Macaca fascicularis C6orf136 (Chromosome 6 open reading frame 136) [A0A2K5UQ93]

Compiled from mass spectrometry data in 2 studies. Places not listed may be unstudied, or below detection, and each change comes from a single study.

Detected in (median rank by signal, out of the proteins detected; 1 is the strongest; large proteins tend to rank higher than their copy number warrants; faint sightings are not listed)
cerebral cortex  #3000 of 5300 (1 study)
spinal cord  #3300 of 5200 (1 study)

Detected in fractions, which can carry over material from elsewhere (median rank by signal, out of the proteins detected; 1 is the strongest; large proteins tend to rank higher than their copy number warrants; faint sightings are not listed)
cerebral cortex, synaptosomes  #1500 of 7900 (1 study)